# Homo sapiens CEBPG, CCAAT/enhancer-binding protein gamma

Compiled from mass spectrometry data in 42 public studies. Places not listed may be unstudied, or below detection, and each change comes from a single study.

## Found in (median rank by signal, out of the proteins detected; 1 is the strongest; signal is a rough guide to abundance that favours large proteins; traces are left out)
OCI-AML3 cells	#1400 of 2900 (1 study)
BeWo b30 cells	#1600 of 3400 (1 study)
mammary epithelial and breast cancer cell lines	#1900 of 4300 (1 study)
SEM cells	#2900 of 8100 (1 study)
microglia	#2900 of 7200 (1 study)
OCI cells	#1900 of 2900 (1 study)
SU.86.86 cells	#4000 of 7900 (1 study)
induced pluripotent stem cells	#3900 of 7200 (3 studies, 2700 to 5000)
KYSE-270 cells	#4300 of 8300 (1 study)
OVCAR-3 cells	#4200 of 7300 (1 study)
RKO cells	#4200 of 7300 (1 study)
U937 cells	#3600 of 5200 (2 studies, 2000 to 5100)
COR-L24 cells	#4800 of 8500 (1 study)
Huh7 cells	#4600 of 7900 (2 studies, 3900 to 5300)
HT-1080 cells	#4900 of 8900 (1 study)
fibroblasts (Homo sapiens with human cytomegalovirus)	#4300 of 6600 (1 study)
HT-29 cells	#4500 of 6800 (1 study)
THP-1 cells	#4500 of 6600 (2 studies, 4300 to 4800)
embryoid bodies	#4900 of 7200 (1 study)
SW620 cells	#5300 of 7900 (1 study)
Huh7 cells (Homo sapiens with Severe acute respiratory syndrome coronavirus 2)	#5300 of 7600 (1 study)
SW480 cells	#5400 of 7900 (1 study)
LS180 cells	#7200 of 11000 (1 study)
HCT116 cells	#7500 of 11000 (1 study)

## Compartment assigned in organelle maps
nucleus	NCI-H2009 cells, NCI-H727 cells, HEK293 cells, iNeurons
nucleus, including speckles	U251 cells

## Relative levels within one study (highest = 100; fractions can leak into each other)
haematopoietic and lymphoid cancer cell lines 100, bone cancer cell lines 97, stomach cancer cell lines 88, ovary cancer cell lines 70, down to kidney cancer cell lines 22
MDA-MB-157 cells 100, HCC1143 cells 82, SUM149PT cells 78, CAL-51 cells 72, down to T47D cells 49
HCC1599 cells 100, MDA-MB-468 cells 46, HCC1937 cells 37, SUM185PE cells 32, down to MDA-MB-453 cells 18
HPB-ALL cells 100, COG-LL-319h cells 78, 380 cells 76, HAL-01 cells 71, down to TALL-104 cells 38
SNU-387 cells 100, PLC/PRF/5 cells 81, Huh7 cells 75, HuH-1 cells 55, down to HLF cells 36
SNU-387 cells 100, PLC/PRF/5 cells 82, Huh7 cells 76, HuH-1 cells 56, down to HLF cells 37

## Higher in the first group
MG132 (from 2 h after infection) vs no MG132, in vaccinia virus infection at 12 h — human HFFF-TERT fibroblasts — 2x (n=3)
narciclasine (24 h) vs DMSO — human HMC3 microglial cells — 1.9x (n=3)
elesclomol with CuCl2 vs vehicle (DMSO) — human HT-1080 fibrosarcoma cells — 1.5x (n=3)
day 1 vs day 0 of neuronal differentiation — H9 human embryonic stem cells differentiating into induced neurons by NGN2 induction — 1.6x (n=2)
day 2 vs day 0 of neuronal differentiation — H9 human embryonic stem cells differentiating into induced neurons by NGN2 induction — 1.7x (n=2)
day 8 vs day 0 of neuronal differentiation — H9 human embryonic stem cells differentiating into induced neurons by NGN2 induction — 1.5x (n=2)
day 10 vs day 0 of neuronal differentiation — H9 human embryonic stem cells differentiating into induced neurons by NGN2 induction — 1.4x (n=2)
squamous cell carcinoma vs adenocarcinoma — early-stage non-small cell lung cancer tumours — 1.3x (n=32)
large cell neuroendocrine carcinoma vs adenocarcinoma — early-stage non-small cell lung cancer tumours — 1.7x (n=10)
5 uM brequinar (24 h) vs DMSO — human PaTu-8988T pancreatic cancer cells — 1.3x (n=3)
12 h after enzymatic dissociation vs undissociated monolayer — human induced pluripotent stem cell-derived retinal pigment epithelium monolayers — 1.8x (n=3)

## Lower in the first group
SARS-CoV-2 infection (24 h) vs mock — human Calu-3 cells — 2x (n=3)
BI03058451 (1 µM, 24 h) vs DMSO — human HEK293 cells — 1.7x (n=3)
cycloheximide (100 µg/ml, 24 h) vs DMSO — human HEK293 cells — 1.5x (n=3)
CC-885 (1 µM, 24 h) vs DMSO — human HEK293 cells — 1.7x (n=3)
YKL-06-102 (24 h) vs DMSO — human MM.1S multiple myeloma cells — 1.5x (n=2)
TNF plus cycloheximide (24 h) vs before treatment — culture supernatant of human THP-1 cells — 3.5x (n=4)
MVA infection (12 h) vs mock-infected (12 h) — PMA-differentiated human THP-1 macrophages — 2.6x (n=2)
MVA infection with cytosine arabinoside (12 h) vs mock-infected (12 h) — PMA-differentiated human THP-1 macrophages — 2.6x (n=2)

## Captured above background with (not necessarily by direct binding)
anti-SND1 pull-down vs IgG, uninfected cells — co-immunoprecipitations from human A549-ACE2 cells — 2.7x (n=2)
anti-SND1 pull-down vs IgG, SARS-CoV-2 infected cells — co-immunoprecipitations from human A549-ACE2 cells — 3.4x (n=2)
CEBPA ChIP-SICAP vs IgG control — ChIP-SICAP chromatin pull-downs from human MOLM-1 cells — quantified only in CEBPA bait (n=2)

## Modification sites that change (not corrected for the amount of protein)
S56 phosphorylation (P53567): vvDD-IL2 vaccinia virus infection vs mock — human PANC-1 pancreatic carcinoma cells — 1.5x lower (n=4)